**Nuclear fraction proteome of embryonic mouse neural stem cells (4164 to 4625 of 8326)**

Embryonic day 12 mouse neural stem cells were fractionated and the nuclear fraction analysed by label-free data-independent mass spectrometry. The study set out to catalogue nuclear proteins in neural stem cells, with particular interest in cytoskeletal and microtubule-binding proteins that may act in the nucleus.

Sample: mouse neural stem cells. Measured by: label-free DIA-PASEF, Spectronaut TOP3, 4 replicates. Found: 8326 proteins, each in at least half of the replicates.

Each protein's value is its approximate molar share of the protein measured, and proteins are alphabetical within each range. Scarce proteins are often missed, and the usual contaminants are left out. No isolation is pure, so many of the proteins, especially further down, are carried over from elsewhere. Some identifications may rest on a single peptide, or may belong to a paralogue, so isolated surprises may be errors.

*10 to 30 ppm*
Gene name	Protein
Abcb8	Mitochondrial potassium channel ATP-binding subunit
Abracl	Costars family protein ABRACL
Acacb	Acetyl-CoA carboxylase 2
Acot8	Acyl-coenzyme A thioesterase 8
Acp5	Tartrate-resistant acid phosphatase type 5
Afap1	Actin filament-associated protein 1
Agpat4	1-acyl-sn-glycerol-3-phosphate acyltransferase delta
Akr1a1	Aldo-keto reductase family 1 member A1
Aldh9a1	4-trimethylaminobutyraldehyde dehydrogenase
Alg3	Dol-P-Man:Man(5)GlcNAc(2)-PP-Dol alpha-1,3-mannosyltransferase
Alg9	Alpha-1,2-mannosyltransferase ALG9
Amz2	Archaemetzincin-2
Ank3	Ankyrin-3
Ankrd13a	Ankyrin repeat domain-containing protein 13A
Anks1a	Ankyrin repeat and SAM domain-containing protein 1A
Ankzf1	tRNA endonuclease ANKZF1
Ap1s2	AP-1 complex subunit sigma-2
Ap3m1	AP-3 complex subunit mu-1
Aph1a	Gamma-secretase subunit APH-1A
Appbp2	Amyloid protein-binding protein 2
Arfip2	Arfaptin-2
Arhgap1	Rho GTPase-activating protein 1
Arhgap11a	Rho GTPase-activating protein 11A
Arhgap17	Rho GTPase-activating protein 17
Arl15	ADP-ribosylation factor-like protein 15
Arl6	ADP-ribosylation factor-like protein 6
Armcx3	Armadillo repeat-containing X-linked protein 3
Astn1	Astrotactin-1
Atp1a2	Sodium/potassium-transporting ATPase subunit alpha-2
Atp5if1	ATPase inhibitor, mitochondrial
Atp6v1c1	V-type proton ATPase subunit C 1
Atp6v1d	V-type proton ATPase subunit D
Atp6v1g1	V-type proton ATPase subunit G 1
Bak1	Bcl-2 homologous antagonist/killer
Bap1	Ubiquitin carboxyl-terminal hydrolase BAP1
Bcl2l1	Bcl-2-like protein 1
Bclaf3	BCLAF1 and THRAP3 family member 3
Bcs1l	Mitochondrial chaperone BCS1
Bet1	BET1 homolog
Birc5	Baculoviral IAP repeat-containing protein 5
Bmpr2	Bone morphogenetic protein receptor type-2
Bod1	Biorientation of chromosomes in cell division protein 1
Borcs5	BLOC-1-related complex subunit 5
Brsk2	Serine/threonine-protein kinase BRSK2
Brwd1	Bromodomain and WD repeat-containing protein 1
Bub1b	Mitotic checkpoint serine/threonine-protein kinase BUB1 beta
Cadm2	Cell adhesion molecule 2
Cadm3	Cell adhesion molecule 3
Camsap3	Calmodulin-regulated spectrin-associated protein 3
Capn2	Calpain-2 catalytic subunit
Carm1	Histone-arginine methyltransferase CARM1
Carnmt1	Carnosine N-methyltransferase
Caskin2	Caskin-2
Cbl	E3 ubiquitin-protein ligase CBL
Cblb	E3 ubiquitin-protein ligase CBL-B
Cbx4	E3 SUMO-protein ligase CBX4
Ccdc15	Coiled-coil domain-containing protein 15
Ccdc43	Coiled-coil domain-containing protein 43
Ccm2	Cerebral cavernous malformations protein 2 homolog
Cd109	CD109 antigen
Cd151	CD151 antigen
Cdca7	Cell division cycle-associated protein 7
Cdh6	Cadherin-6
Cdip1	Cell death-inducing p53-target protein 1
Cdk19	Cyclin-dependent kinase 19
Cdk5	Cyclin-dependent kinase 5
Cdk8	Cyclin-dependent kinase 8
Celf3	CUGBP Elav-like family member 3
Celf4	CUGBP Elav-like family member 4
Cenps	Centromere protein S
Cep250	Centrosome-associated protein CEP250
Cep83	Centrosomal protein of 83 kDa
Chchd7	Coiled-coil-helix-coiled-coil-helix domain-containing protein 7
Chmp5	Charged multivesicular body protein 5
Chsy1	Chondroitin sulfate synthase 1
Cic	Protein capicua homolog
Clasrp	CLK4-associating serine/arginine rich protein
Cldnd1	Claudin domain-containing protein 1
Clns1a	Methylosome subunit pICln
Cltb	Clathrin light chain B
Cluh	Clustered mitochondria protein homolog
Cmtm4	CKLF-like MARVEL transmembrane domain-containing protein 4
Cmtm7	CKLF-like MARVEL transmembrane domain-containing protein 7
Cnbp	CCHC-type zinc finger nucleic acid binding protein
Cnnm4	Metal transporter CNNM4
Cnot8	CCR4-NOT transcription complex subunit 8
Cntnap2	Contactin-associated protein-like 2
Cog1	Conserved oligomeric Golgi complex subunit 1
Commd10	COMM domain-containing protein 10
Cop1	E3 ubiquitin-protein ligase COP1
Cope	Coatomer subunit epsilon
Coq4	Ubiquinone biosynthesis protein COQ4 homolog, mitochondrial
Cox7a2l	Cytochrome c oxidase subunit 7A2-like, mitochondrial
Crk	Adapter molecule crk
Crtap	Cartilage-associated protein
Cryzl1	Quinone oxidoreductase-like protein 1
Csnk1g3	Casein kinase I isoform gamma-3
Cspg4	Chondroitin sulfate proteoglycan 4
Ctps2	CTP synthase 2
Custos	Protein CUSTOS
Cyp2e1	Cytochrome P450 2E1
Dbnl	Drebrin-like protein
Dda1	DET1- and DDB1-associated protein 1
Ddr1	Epithelial discoidin domain-containing receptor 1
Desi2	Deubiquitinase DESI2
Dffa	DNA fragmentation factor subunit alpha
Dhx34	Probable ATP-dependent RNA helicase DHX34
Diablo	Diablo IAP-binding mitochondrial protein
Diaph2	Protein diaphanous homolog 2
Dip2b	Disco-interacting protein 2 homolog B
Dipk2a	Divergent protein kinase domain 2A
Dlg4	Disks large homolog 4
Dmrta1	Doublesex- and mab-3-related transcription factor A1
Dnajc25	DnaJ homolog subfamily C member 25
Dnph1	5-hydroxymethyl-dUMP N-hydrolase
Dysf	Dysferlin
E2f6	Transcription factor E2F6
E4f1	Transcription factor E4F1
Ebp	3-beta-hydroxysteroid-Delta(8),Delta(7)-isomerase
Eea1	Early endosome antigen 1
Egln1	Egl nine homolog 1
Ei24	Etoposide-induced protein 2.4
Eipr1	EARP and GARP complex-interacting protein 1
Elovl2	Very long chain fatty acid elongase 2
Eml2	Echinoderm microtubule-associated protein-like 2
Enpp4	Bis(5'-adenosyl)-triphosphatase enpp4
Epb41l1	Band 4.1-like protein 1
Epb42	Protein 4.2
Ercc6l	DNA excision repair protein ERCC-6-like
Erlec1	Endoplasmic reticulum lectin 1
Esco2	N-acetyltransferase ESCO2
Ethe1	Persulfide dioxygenase ETHE1, mitochondrial
Ext2	Exostosin-2
F11r	Junctional adhesion molecule A
Fahd2a	Oxaloacetate tautomerase Fahd2a, mitochondrial
Fam111a	Serine protease FAM111A
Fam114a2	Protein FAM114A2
Fam184b	Protein FAM184B
Fbll1	RNA 2'-O-methyltransferase FBLL1
Fbxl19	F-box/LRR-repeat protein 19
Fbxl20	F-box/LRR-repeat protein 20
Fbxo5	F-box only protein 5
Fem1c	Protein fem-1 homolog C
Fgfr1	Fibroblast growth factor receptor 1
Flywch1	FLYWCH-type zinc finger-containing protein 1
Fra10ac1	Protein FRA10AC1 homolog
Fth1	Ferritin heavy chain
Fzd1	Frizzled-1
Fzd3	Frizzled-3
Fzr1	Fizzy-related protein homolog
G2e3	G2/M phase-specific E3 ubiquitin-protein ligase
Gatd1	Glutamine amidotransferase-like class 1 domain-containing protein 1
Gclm	Glutamate--cysteine ligase regulatory subunit
Gemin5	Gem-associated protein 5
Gid8	Glucose-induced degradation protein 8 homolog
Gjc1	Gap junction gamma-1 protein
Gnl1	Guanine nucleotide-binding protein-like 1
Gnl2	Nucleolar GTP-binding protein 2
Gosr1	Golgi SNAP receptor complex member 1
Gpat4	Glycerol-3-phosphate acyltransferase 4
Gprin1	G protein-regulated inducer of neurite outgrowth 1
Gps2	G protein pathway suppressor 2
Gsr	Glutathione reductase, mitochondrial
Gstk1	Glutathione S-transferase kappa 1
Gtf2h1	General transcription factor IIH subunit 1
Gtf3c6	General transcription factor 3C polypeptide 6
Gtpbp10	GTP-binding protein 10
Gtpbp8	GTP-binding protein 8
Hat1	Histone acetyltransferase type B catalytic subunit
Hax1	HCLS1-associated protein X-1
Heatr6	HEAT repeat-containing protein 6
Hibch	3-hydroxyisobutyryl-CoA hydrolase, mitochondrial
Hint1	Adenosine 5'-monophosphoramidase HINT1
Hmbs	Porphobilinogen deaminase
Hmmr	Hyaluronan mediated motility receptor
Homez	Homeobox and leucine zipper protein Homez
Icam1	Intercellular adhesion molecule 1
Icam2	Intercellular adhesion molecule 2
Impa1	Inositol monophosphatase 1
Ing2	Inhibitor of growth protein 2
Isoc1	Isochorismatase domain-containing protein 1
Itfg1	T-cell immunomodulatory protein
Jak1	Tyrosine-protein kinase JAK1
Jam2	Junctional adhesion molecule B
Jmjd8	JmjC domain-containing protein 8
Kat2b	Histone acetyltransferase KAT2B
Kat6a	Histone acetyltransferase KAT6A
Kat6b	Histone acetyltransferase KAT6B
Katna1	Katanin p60 ATPase-containing subunit A1
Kazn	Kazrin
Kcnab2	Voltage-gated potassium channel subunit beta-2
Klc4	Kinesin light chain 4
Klf12	Krueppel-like factor 12
Klhl25	Kelch-like protein 25
Klhl26	Kelch-like protein 26
Kmt2b	Histone-lysine N-methyltransferase 2B
Kpna6	Importin subunit alpha-7
Krit1	Krev interaction trapped protein 1
L2hgdh	L-2-hydroxyglutarate dehydrogenase, mitochondrial
Lcor	Ligand-dependent corepressor
Lcp1	Plastin-2
Letmd1	LETM1 domain-containing protein 1
Lgals1	Galectin-1
Lgmn	Legumain
Lipt2	Octanoyl-[acyl-carrier-protein]:protein N-octanoyltransferase LIPT2, mitochondrial
Lpgat1	Acyl-CoA:lysophosphatidylglycerol acyltransferase 1
Lrch1	Leucine-rich repeat and calponin homology domain-containing protein 1
Lrch4	Leucine-rich repeat and calponin homology domain-containing protein 4
Lrrc1	Leucine-rich repeat-containing protein 1
Lrrc45	Leucine-rich repeat-containing protein 45
Lrrc4b	Leucine-rich repeat-containing protein 4B
Lsm10	U7 snRNA-associated Sm-like protein LSm10
Lta4h	Leukotriene A-4 hydrolase
Lum	Lumican
Ly6h	Lymphocyte antigen 6H
Mageh1	Melanoma-associated antigen H1
Man1b1	Endoplasmic reticulum mannosyl-oligosaccharide 1,2-alpha-mannosidase
Man2a2	Alpha-mannosidase 2x
Manbal	Protein MANBAL
Map7d2	MAP7 domain-containing protein 2
Mapk8ip1	C-Jun-amino-terminal kinase-interacting protein 1
Mapk8ip3	C-Jun-amino-terminal kinase-interacting protein 3
Mcmbp	Mini-chromosome maintenance complex-binding protein
Mettl6	tRNA N(3)-cytidine methyltransferase METTL6
Micos10	MICOS complex subunit Mic10
Mix23	Protein MIX23
Mkrn2	E3 ubiquitin-protein ligase makorin-2
Mmp14	Matrix metalloproteinase-14
Mmrn2	Multimerin-2
Mrpl49	Large ribosomal subunit protein mL49
Mrps12	Small ribosomal subunit protein uS12m
Mrps16	Small ribosomal subunit protein bS16m
Mtbp	Mdm2-binding protein
Mtfr1l	Mitochondrial fission regulator 1-like
Mthfd2	Bifunctional methylenetetrahydrofolate dehydrogenase/cyclohydrolase, mitochondrial
Mtrfr	Mitochondrial translation release factor in rescue
Mtss1	Protein MTSS 1
Mycbp	c-Myc-binding protein
Myl9	Myosin regulatory light polypeptide 9
Naa10	N-alpha-acetyltransferase 10
Nadk2	NAD kinase 2, mitochondrial
Nars2	Asparaginyl-tRNA synthetase
Nav1	Neuron navigator 1
Ncan	Neurocan core protein
Ncoa1	Nuclear receptor coactivator 1
Ndufa1	NADH dehydrogenase [ubiquinone] 1 alpha subcomplex subunit 1
Nfu1	NFU1 iron-sulfur cluster scaffold homolog, mitochondrial
Nme3	Nucleoside diphosphate kinase 3
Nmt2	Glycylpeptide N-tetradecanoyltransferase 2
Noa1	Nitric oxide-associated protein 1
Nol12	Nucleolar protein 12
Nop53	Ribosome biogenesis protein NOP53
Notch1	Neurogenic locus notch homolog protein 1
Nsg2	Neuronal vesicle trafficking-associated protein 2
Nsrp1	Nuclear speckle splicing regulatory protein 1
Nsun4	5-cytosine rRNA methyltransferase NSUN4
Nt5c2	Cytosolic purine 5'-nucleotidase
Nudcd1	NudC domain-containing protein 1
Nudcd3	NudC domain-containing protein 3
Oga	Protein O-GlcNAcase
Ophn1	Oligophrenin-1
Osbpl5	Oxysterol-binding protein-related protein 5
P3h1	Prolyl 3-hydroxylase 1
Pacrgl	PACRG-like protein
Pacs2	Phosphofurin acidic cluster sorting protein 2
Paip2	Polyadenylate-binding protein-interacting protein 2
Palld	Palladin
Pard3b	Partitioning defective 3 homolog B
Pcolce	Procollagen C-endopeptidase enhancer 1
Pcyt1a	Choline-phosphate cytidylyltransferase A
Pex10	Peroxisome biogenesis factor 10
Pfdn6	Prefoldin subunit 6
Pgs1	CDP-diacylglycerol--glycerol-3-phosphate 3-phosphatidyltransferase, mitochondrial
Pigw	Glucosaminyl-phosphatidylinositol-acyltransferase PIGW
Pip4p1	Type 1 phosphatidylinositol 4,5-bisphosphate 4-phosphatase
Pip5k1a	Phosphatidylinositol 4-phosphate 5-kinase type-1 alpha
Plbd2	Putative phospholipase B-like 2
Plekha6	Pleckstrin homology domain-containing family A member 6
Plod2	Procollagen-lysine,2-oxoglutarate 5-dioxygenase 2
Plppr3	Phospholipid phosphatase-related protein type 3
Pnkd	Probable thioesterase PNKD
Pofut1	GDP-fucose protein O-fucosyltransferase 1
Polr3b	DNA-directed RNA polymerase III subunit RPC2
Polrmt	DNA-directed RNA polymerase, mitochondrial
Pomk	Protein O-mannose kinase
Pomt1	Protein O-mannosyl-transferase 1
Ppa2	Inorganic pyrophosphatase 2, mitochondrial
Ppil3	Peptidyl-prolyl cis-trans isomerase-like 3
Ppp1r7	Protein phosphatase 1 regulatory subunit 7
Ppp2r3c	Serine/threonine-protein phosphatase 2A regulatory subunit B'' subunit gamma
Ppp4r1	Serine/threonine-protein phosphatase 4 regulatory subunit 1
Ppp4r2	Serine/threonine-protein phosphatase 4 regulatory subunit 2
Prkaa1	5'-AMP-activated protein kinase catalytic subunit alpha-1
Psmd5	26S proteasome non-ATPase regulatory subunit 5
Psme3ip1	PSME3-interacting protein
Ptges2	Prostaglandin E synthase 2
Ptgr1	Prostaglandin reductase 1
Ptpn11	Tyrosine-protein phosphatase non-receptor type 11
Ptpn9	Tyrosine-protein phosphatase non-receptor type 9
Pusl1	tRNA pseudouridine synthase-like 1
Q3U6N9	UPF0488 protein C8orf33 homolog
Qrsl1	Glutamyl-tRNA(Gln) amidotransferase subunit A, mitochondrial
Qtrt1	Queuine tRNA-ribosyltransferase catalytic subunit 1
Rab39b	Ras-related protein Rab-39B
Rab3a	Ras-related protein Rab-3A
Rad18	E3 ubiquitin-protein ligase RAD18
Rad51	DNA repair protein RAD51 homolog 1
Rap2a	Ras-related protein Rap-2a
Rbm4	RNA-binding protein 4
Rcbtb2	RCC1 and BTB domain-containing protein 2
Rce1	CAAX prenyl protease 2
Rdh14	Retinol dehydrogenase 14
Reep4	Receptor expression-enhancing protein 4
Rfx2	DNA-binding protein RFX2
Rnf121	E3 ubiquitin ligase Rnf121
Ror2	Tyrosine-protein kinase transmembrane receptor ROR2
Rpf1	Ribosome production factor 1
Rpusd4	Pseudouridylate synthase RPUSD4, mitochondrial
Rtkn2	Rhotekin-2
S100pbp	S100P-binding protein
Sacs	Sacsin
Sarm1	NAD(+) hydrolase SARM1
Sars2	Serine--tRNA ligase, mitochondrial
Sc5d	Lathosterol oxidase
Scamp2	Secretory carrier-associated membrane protein 2
Scamp5	Secretory carrier-associated membrane protein 5
Scpep1	Retinoid-inducible serine carboxypeptidase
Sema5b	Semaphorin-5B
Serinc2	Serine incorporator 2
Sgo1	Shugoshin 1
Sh3bp1	SH3 domain-binding protein 1
Sh3kbp1	SH3 domain-containing kinase-binding protein 1
Shroom3	Protein Shroom3
Sirt2	NAD-dependent protein deacetylase sirtuin-2
Sirt7	NAD-dependent protein deacetylase sirtuin-7
Six5	Homeobox protein SIX5
Ska2	SKA complex subunit 2
Ska3	SKA complex subunit 3
Slc22a23	Solute carrier family 22 member 23
Slc25a15	Mitochondrial ornithine transporter 1
Slc25a20	Mitochondrial carnitine/acylcarnitine carrier protein
Slc31a1	High affinity copper uptake protein 1
Slc39a7	Zinc transporter SLC39A7
Slc4a7	Sodium bicarbonate cotransporter 3
Slc6a9	Sodium- and chloride-dependent glycine transporter 1
Slirp	SRA stem-loop-interacting RNA-binding protein, mitochondrial
Smap	Small acidic protein
Smg6	Telomerase-binding protein EST1A
Smim20	Small integral membrane protein 20
Smim8	Small integral membrane protein 8
Smtn	Smoothelin
Snap47	Synaptosomal-associated protein 47
Snapc2	snRNA-activating protein complex subunit 2
Snrnp48	U11/U12 small nuclear ribonucleoprotein 48 kDa protein
Snx17	Sorting nexin-17
Sowahc	Ankyrin repeat domain-containing protein SOWAHC
Sox11	Transcription factor SOX-11
Spag7	Sperm-associated antigen 7
Spice1	Spindle and centriole-associated protein 1
Spns1	Protein spinster homolog 1
Spop	Speckle-type POZ protein
Srcin1	SRC kinase signaling inhibitor 1
Stim1	Stromal interaction molecule 1
Stk4	Serine/threonine-protein kinase 4
Stx18	Syntaxin-18
Sumf2	Inactive C-alpha-formylglycine-generating enzyme 2
Sumo3	Small ubiquitin-related modifier 3
Sun1	SUN domain-containing protein 1
Svil	Supervillin
Swi5	DNA repair protein SWI5 homolog
Syvn1	E3 ubiquitin-protein ligase synoviolin
Taf1c	TATA box-binding protein-associated factor RNA polymerase I subunit C
Taok3	Serine/threonine-protein kinase TAO3
Tars3	Threonine--tRNA ligase 2, cytoplasmic
Tbcb	Tubulin-folding cofactor B
Tcf7l2	Transcription factor 7-like 2
Ten1	CST complex subunit TEN1
Tenm3	Teneurin-3
Tfb1m	Dimethyladenosine transferase 1, mitochondrial
Tfpt	TCF3 fusion partner homolog
Timm22	Mitochondrial import inner membrane translocase subunit Tim22
Timm8a1	Mitochondrial import inner membrane translocase subunit Tim8 A
Tm2d2	TM2 domain-containing protein 2
Tmeff1	Tomoregulin-1
Tmem120a	Transmembrane protein 120A
Tmem160	Transmembrane protein 160
Tmem161a	Transmembrane protein 161A
Tmem167b	Protein kish-B
Tmem186	Transmembrane protein 186
Tmem201	Transmembrane protein 201
Tmem30a	Cell cycle control protein 50A
Tmem50b	Transmembrane protein 50B
Tmem65	Transmembrane protein 65
Tmem87a	Transmembrane protein 87A
Topors	E3 ubiquitin-protein ligase Topors
Tor2a	Torsin-2A
Tpbg	Trophoblast glycoprotein
Tpgs1	Tubulin polyglutamylase complex subunit 1
Tprkb	EKC/KEOPS complex subunit Tprkb
Trip6	Thyroid receptor-interacting protein 6
Trmt1l	tRNA (guanine(27)-N(2))-dimethyltransferase
Trnt1	CCA tRNA nucleotidyltransferase 1, mitochondrial
Tspyl1	Testis-specific Y-encoded-like protein 1
Ttc3	E3 ubiquitin-protein ligase TTC3
Ttc5	Tetratricopeptide repeat protein 5
Ttll13	Tubulin polyglutamylase TTLL13
Ttyh1	Protein tweety homolog 1
Tvp23b	Golgi apparatus membrane protein TVP23 homolog B
Twf2	Twinfilin-2
Tyw1	S-adenosyl-L-methionine-dependent tRNA 4-demethylwyosine synthase TYW1
Uba2	SUMO-activating enzyme subunit 2
Uba5	Ubiquitin-like modifier-activating enzyme 5
Uba52	Ubiquitin-ribosomal protein eL40 fusion protein
Ube2h	Ubiquitin-conjugating enzyme E2 H
Ube2l3	Ubiquitin-conjugating enzyme E2 L3
Ube2v1	Ubiquitin-conjugating enzyme E2 variant 1
Ube4b	Ubiquitin conjugation factor E4 B
Ubl4a	Ubiquitin-like protein 4A
Ubr4	E3 ubiquitin-protein ligase UBR4
Ufm1	Ubiquitin-fold modifier 1
Uimc1	BRCA1-A complex subunit RAP80
Unc119b	Protein unc-119 homolog B
Unc45a	Protein unc-45 homolog A
Uqcc3	Ubiquinol-cytochrome-c reductase complex assembly factor 3
Usp4	Ubiquitin carboxyl-terminal hydrolase 4
Usp47	Ubiquitin carboxyl-terminal hydrolase 47
Vamp2	Vesicle-associated membrane protein 2
Vamp4	Vesicle-associated membrane protein 4
Vamp7	Vesicle-associated membrane protein 7
Vcan	Versican core protein
Vezt	Vezatin
Vkorc1	Vitamin K epoxide reductase complex subunit 1
Vps11	Vacuolar protein sorting-associated protein 11 homolog
Vps16	Vacuolar protein sorting-associated protein 16 homolog
Vps25	Vacuolar protein-sorting-associated protein 25
Vta1	Vacuolar protein sorting-associated protein VTA1 homolog
Wasf2	Actin-binding protein WASF2
Washc5	WASH complex subunit 5
Wdr11	WD repeat-containing protein 11
Wdr19	WD repeat-containing protein 19
Wdr35	WD repeat-containing protein 35
Wrnip1	ATPase WRNIP1
Xpa	DNA repair protein complementing XP-A cells homolog
Xpnpep1	Xaa-Pro aminopeptidase 1
Xpnpep3	Xaa-Pro aminopeptidase 3
Zbtb5	Zinc finger and BTB domain-containing protein 5
Zcchc3	Zinc finger CCHC domain-containing protein 3
Zfp62	Zinc finger protein 62
Zgpat	Zinc finger CCCH-type with G patch domain-containing protein
Znf319	Zinc finger protein 319
Znf451	E3 SUMO-protein ligase ZNF451
Znf513	Zinc finger protein 513
Znf653	Zinc finger protein 653
Znf710	Zinc finger protein 710
Znf787	Zinc finger protein 787
Znf821	Zinc finger protein 821
Znf827	Zinc finger protein 827
Zpr1	Zinc finger protein ZPR1
Zranb3	DNA annealing helicase and endonuclease ZRANB3
Zw10	Centromere/kinetochore protein zw10 homolog
Zwint	Outer kinetochore KNL1 complex subunit ZWINT
Zyg11a	Protein zyg-11 homolog A